5-Aminosalicylic acid

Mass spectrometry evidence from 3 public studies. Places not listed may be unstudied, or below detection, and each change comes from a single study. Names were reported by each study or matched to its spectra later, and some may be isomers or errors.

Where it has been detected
  feces (Homo sapiens): 1 study
  liver (Macaca fascicularis): 1 study
  hepatic portal vein serum (Macaca fascicularis): 1 study
  leaf (Oryza sativa): 1 study